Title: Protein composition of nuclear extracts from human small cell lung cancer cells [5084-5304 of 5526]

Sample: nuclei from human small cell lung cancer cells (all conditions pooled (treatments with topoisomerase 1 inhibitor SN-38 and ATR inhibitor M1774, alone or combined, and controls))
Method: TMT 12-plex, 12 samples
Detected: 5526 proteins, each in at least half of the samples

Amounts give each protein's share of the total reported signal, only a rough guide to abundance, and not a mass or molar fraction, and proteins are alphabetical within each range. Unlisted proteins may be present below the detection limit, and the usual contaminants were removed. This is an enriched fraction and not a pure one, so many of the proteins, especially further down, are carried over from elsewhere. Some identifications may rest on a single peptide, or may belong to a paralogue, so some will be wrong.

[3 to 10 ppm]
ACAP1 [Q15027]	annotated in: recycling endosome membrane
ADAM10 [O14672]	annotated in: cell membrane and Golgi
ADPGK [Q9BRR6]	annotated in: secreted
ALG10 [Q5BKT4]	annotated in: endoplasmic reticulum
ALG13 [Q9NP73]	annotated in: endoplasmic reticulum
ANGPT4 [Q9Y264]	annotated in: secreted
ANK1 [P16157]	annotated in: cytoplasm and cytoskeleton
ANKRD30A [Q9BXX3]
ANKS1A [Q92625]	annotated in: cytoplasm and cell projection
AP5B1 [Q2VPB7]
APEX2 [Q9UBZ4]	annotated in: nucleus and cytoplasm
ARFGAP3 [Q9NP61]	annotated in: cytoplasm and Golgi
ATR [Q13535]	annotated in: nucleus and chromosome
BSPRY [Q5W0U4]	annotated in: cytoplasm and membrane
BUB1B [O60566]	annotated in: cytoplasm and nucleus
C1D [Q13901]	annotated in: nucleus and cytoplasm
CASC3 [O15234]	annotated in: cytoplasm and perinuclear region
CCDC171 [Q6TFL3]
CCDC40 [Q4G0X9]	annotated in: cytoplasm and cell projection
CCDC88B [A6NC98]	annotated in: membrane and cytoplasm
CCNE1 [P24864]	annotated in: nucleus
CENPL [Q8N0S6]	annotated in: nucleus and chromosome
CEP135 [Q66GS9]	annotated in: cytoplasm and cytoskeleton
CHP1 [Q99653]	annotated in: nucleus and cytoplasm
CIR1 [Q86X95]	annotated in: nucleus and cytoplasm
CLVS2 [Q5SYC1]	annotated in: Golgi and cytoplasmic vesicle
CMC1 [Q7Z7K0]	annotated in: mitochondrion
CNGA2 [Q16280]	annotated in: cell projection and cilium membrane
COPS7A [Q9UBW8]	annotated in: cytoplasm and nucleus
COX11 [Q9Y6N1]	annotated in: mitochondrion
COX16 [Q9P0S2]	annotated in: mitochondrion
CPPED1 [Q9BRF8]	annotated in: cytoplasm
CRIP1 [P50238]
CSNK1E [P49674]	annotated in: cytoplasm and nucleus
CST3 [P01034]	annotated in: secreted
CTC1 [Q2NKJ3]	annotated in: nucleus and chromosome
DACH1 [Q9UI36]	annotated in: nucleus
DDX28 [Q9NUL7]	annotated in: nucleus and mitochondrion
DECR2 [Q9NUI1]	annotated in: peroxisome
DIP2C [Q9Y2E4]
DROSHA [Q9NRR4]	annotated in: nucleus and nucleolus
DSG2 [Q14126]	annotated in: cell membrane and cell junction
ECD [O95905]	annotated in: cytoplasm and nucleus
ELK1 [P19419]	annotated in: nucleus
ELL [P55199]	annotated in: nucleus and cajal body
ELMO3 [Q96BJ8]	annotated in: cytoplasm
EMILIN1 [Q9Y6C2]	annotated in: secreted and extracellular space
EML2 [O95834]	annotated in: cytoplasm and cytoskeleton
ENGASE [Q8NFI3]	annotated in: cytoplasm and cytosol
ERCC5 [P28715]	annotated in: nucleus and chromosome
ERF [P50548]	annotated in: nucleus
EXOC3L4 [Q17RC7]
FAIM [Q9NVQ4]	annotated in: cytoplasm
FBLL1 [A6NHQ2]	annotated in: nucleus and nucleolus
FBXO41 [Q8TF61]
FCHSD2 [O94868]	annotated in: cytoplasm and cell junction
FGD4 [Q96M96]	annotated in: cytoplasm and cytoskeleton
FRMD1 [Q8N878]
FSAF1 [Q8NDD1]	annotated in: chromosome and nucleus
GAS6 [Q14393]	annotated in: secreted
GFOD2 [Q3B7J2]	annotated in: secreted and extracellular space
GINS4 [Q9BRT9]	annotated in: nucleus and chromosome
GLB1L2 [Q8IW92]	annotated in: secreted
GNL3L [Q9NVN8]	annotated in: nucleus and nucleolus
GPAT3 [Q53EU6]	annotated in: endoplasmic reticulum
GPS2 [Q13227]	annotated in: nucleus and mitochondrion
GPSM1 [Q86YR5]	annotated in: cytoplasm and cytosol
GSTO1 [P78417]	annotated in: cytoplasm and cytosol
GZF1 [Q9H116]	annotated in: cytoplasm and nucleus
H3-4 [Q16695]	annotated in: nucleus and chromosome
HEXIM2 [Q96MH2]	annotated in: nucleus
HLA-B [P01889]	annotated in: cell membrane and endoplasmic reticulum
HOOK3 [Q86VS8]	annotated in: cytoplasm and cytoskeleton
HSPA13 [P48723]	annotated in: microsome and endoplasmic reticulum
IFIT5 [Q13325]	annotated in: cell projection and ruffle membrane
IFT56 [A0AVF1]	annotated in: cell projection and cilium
INO80C [Q6PI98]	annotated in: nucleus
INO80D [Q53TQ3]	annotated in: nucleus
INTS9 [Q9NV88]	annotated in: nucleus and cytoplasm
ITGB3BP [Q13352]	annotated in: nucleus and chromosome
ITPR2 [Q14571]	annotated in: endoplasmic reticulum and cytoplasmic vesicle
JAG2 [Q9Y219]	annotated in: membrane
KATNAL1 [Q9BW62]	annotated in: cytoplasm and cytoskeleton
KATNB1 [Q9BVA0]	annotated in: cytoplasm and cytoskeleton
KCTD5 [Q9NXV2]	annotated in: cytoplasm and cytosol
KDM6B [O15054]	annotated in: nucleus
KYAT3 [Q6YP21]
LCK [P06239]	annotated in: cell membrane and cytoplasm
LCLAT1 [Q6UWP7]	annotated in: endoplasmic reticulum
LMBRD2 [Q68DH5]	annotated in: cell membrane
LSM12 [Q3MHD2]	annotated in: cytoplasm
MACO1 [Q8N5G2]	annotated in: nucleus and cell projection
MALT1 [Q9UDY8]	annotated in: cytoplasm and perinuclear region
MAML3 [Q96JK9]	annotated in: nucleus
MAN1B1 [Q9UKM7]	annotated in: endoplasmic reticulum
MAP6 [Q96JE9]	annotated in: cytoplasm and cytoskeleton
MARK2 [Q7KZI7]	annotated in: cell membrane and cytoplasm
MAU2 [Q9Y6X3]	annotated in: nucleus and nucleoplasm
MBL2 [P11226]	annotated in: secreted
MEGF8 [Q7Z7M0]	annotated in: membrane
MFAP2 [P55001]	annotated in: secreted and extracellular space
MFSD1 [Q9H3U5]	annotated in: lysosome
MNT [Q99583]	annotated in: nucleus
MRPL23 [Q16540]	annotated in: mitochondrion
MRPL42 [Q9Y6G3]	annotated in: mitochondrion
MRPS23 [Q9Y3D9]	annotated in: mitochondrion
MTERF3 [Q96E29]	annotated in: mitochondrion
NAA35 [Q5VZE5]	annotated in: cytoplasm
NCSTN [Q92542]	annotated in: membrane and cytoplasmic vesicle membrane
NEDD1 [Q8NHV4]	annotated in: cytoplasm and cytoskeleton
NEPRO [Q6NW34]	annotated in: nucleus and nucleolus
NKAPD1 [Q6ZUT1]
NR0B1 [P51843]	annotated in: nucleus and cytoplasm
NR1I2 [O75469]	annotated in: nucleus
ORC6 [Q9Y5N6]	annotated in: nucleus
OTUD6B [Q8N6M0]
PARD6B [Q9BYG5]	annotated in: cytoplasm and cell membrane
PARG [Q86W56]	annotated in: nucleus and cytoplasm
PATZ1 [Q9HBE1]	annotated in: nucleus
PCBD1 [P61457]	annotated in: cytoplasm and nucleus
PCDHA9 [Q9Y5H5]	annotated in: cell membrane
PCGF2 [P35227]	annotated in: nucleus
PENK [P01210]	annotated in: cytoplasmic vesicle and secretory vesicle
PEX14 [O75381]	annotated in: peroxisome
PGAP1 [Q75T13]	annotated in: endoplasmic reticulum
PHF12 [Q96QT6]	annotated in: nucleus
PIK3R2 [O00459]
PLPP2 [O43688]	annotated in: membrane and cell membrane
PLXNA2 [O75051]	annotated in: cell membrane
POGLUT2 [Q6UW63]	annotated in: endoplasmic reticulum
POLL [Q9UGP5]	annotated in: nucleus and chromosome
POLR3D [P05423]	annotated in: nucleus
PPM1F [P49593]
PPP1R18 [Q6NYC8]	annotated in: cytoplasm and cytoskeleton
PPP1R9B [Q96SB3]	annotated in: cytoplasm and cytoskeleton
PPP2R3B [Q9Y5P8]	annotated in: nucleus
PRICKLE2 [Q7Z3G6]	annotated in: nucleus
PRUNE2 [Q8WUY3]	annotated in: cytoplasm
PSD3 [Q9NYI0]	annotated in: cell membrane and cell projection
PSMC3IP [Q9P2W1]	annotated in: nucleus
PSTPIP2 [Q9H939]	annotated in: cytoplasm and membrane
PTPA [Q15257]	annotated in: cytoplasm and nucleus
PTPN12 [Q05209]	annotated in: cytoplasm and cell junction
PTPN23 [Q9H3S7]	annotated in: nucleus and cytoplasm
PUDP [Q08623]
Q8N9P0 (Putative uncharacterized protein FLJ36797)
QPCTL [Q9NXS2]	annotated in: Golgi
RAB3C [Q96E17]	annotated in: cell membrane
RABEP2 [Q9H5N1]	annotated in: cytoplasm and early endosome
RALYL [Q86SE5]
RASA1 [P20936]	annotated in: cytoplasm
RAVER2 [Q9HCJ3]	annotated in: nucleus and cytoplasm
RBM41 [Q96IZ5]
RCCD1 [A6NED2]	annotated in: chromosome
RCHY1 [Q96PM5]	annotated in: nucleus and cytoplasm
REXO1 [Q8N1G1]	annotated in: nucleus
RFLNA [Q6ZTI6]	annotated in: cytoplasm and cytoskeleton
RFLNB [Q8N5W9]	annotated in: cytoplasm and cytoskeleton
RIC8B [Q9NVN3]	annotated in: cytoplasm and cell cortex
RIMOC1 [A6NDU8]	annotated in: cytoplasm and cytosol
RIMS1 [Q86UR5]	annotated in: cell membrane and synapse
RMDN3 [Q96TC7]	annotated in: mitochondrion and cytoplasm
RMI2 [Q96E14]	annotated in: nucleus
ROMO1 [P60602]	annotated in: mitochondrion
RPS6KA5 [O75582]	annotated in: nucleus and cytoplasm
SASH1 [O94885]	annotated in: cytoplasm
SCNM1 [Q9BWG6]	annotated in: nucleus and nucleoplasm
SDHAF2 [Q9NX18]	annotated in: mitochondrion
SEC22A [Q96IW7]	annotated in: endoplasmic reticulum
SEMA4F [O95754]	annotated in: cell membrane and postsynaptic density
SFR1 [Q86XK3]	annotated in: nucleus
SFRP5 [Q5T4F7]	annotated in: secreted
SFXN4 [Q6P4A7]	annotated in: mitochondrion
SH2D3A [Q9BRG2]
SIRT5 [Q9NXA8]	annotated in: mitochondrion and cytoplasm
SKIL [P12757]
SLC38A2 [Q96QD8]	annotated in: cell membrane
SLC4A7 [Q9Y6M7]	annotated in: basolateral cell membrane and apical cell membrane
SLC6A15 [Q9H2J7]	annotated in: membrane
SLX4 [Q8IY92]	annotated in: nucleus
SMIM22 [K7EJ46]	annotated in: membrane and late endosome
SNX16 [P57768]	annotated in: early endosome membrane and late endosome membrane
SOX21 [Q9Y651]	annotated in: nucleus
SPHK2 [Q9NRA0]	annotated in: cytoplasm and nucleus
SRR [Q9GZT4]
SRSF12 [Q8WXF0]	annotated in: nucleus
STEAP3 [Q658P3]	annotated in: endosome membrane
STRN4 [Q9NRL3]	annotated in: cytoplasm
SURF1 [Q15526]	annotated in: mitochondrion
TCEAL3 [Q969E4]	annotated in: nucleus
TCP11L1 [Q9NUJ3]
THADA [Q6YHU6]
TKFC [Q3LXA3]
TM7SF3 [Q9NS93]	annotated in: cell membrane
TMED1 [Q13445]	annotated in: cell membrane and endoplasmic reticulum
TMEM179B [Q7Z7N9]	annotated in: membrane
TMEM67 [Q5HYA8]	annotated in: cell membrane and endoplasmic reticulum
TMEM9 [Q9P0T7]	annotated in: lysosome and late endosome membrane
TMF1 [P82094]	annotated in: cytoplasm and nucleus
TMPPE [Q6ZT21]	annotated in: membrane
TNFAIP8L1 [Q8WVP5]	annotated in: cytoplasm
TRAFD1 [O14545]
TRANK1 [O15050]
TRAPPC8 [Q9Y2L5]	annotated in: Golgi
TSPAN6 [O43657]	annotated in: membrane
UAP1 [Q16222]	annotated in: cytoplasm and cytosol
UAP1L1 [Q3KQV9]
UBXN2B [Q14CS0]	annotated in: nucleus and cytoplasm
UNC119 [Q13432]	annotated in: cytoplasm and cytoskeleton
VPS33B [Q9H267]	annotated in: late endosome membrane and lysosome
VPS54 [Q9P1Q0]	annotated in: Golgi and membrane
WDR7 [Q9Y4E6]
WDR76 [Q9H967]
WNK2 [Q9Y3S1]	annotated in: cytoplasm and cell membrane
YIPF3 [Q9GZM5]	annotated in: cell membrane and cytoplasm
ZDBF2 [Q9HCK1]
ZGPAT [Q8N5A5]	annotated in: nucleus
ZNF189 [O75820]	annotated in: nucleus
ZNF608 [Q9ULD9]
ZNF717 [Q9BY31]	annotated in: nucleus
ZNF8 [P17098]	annotated in: nucleus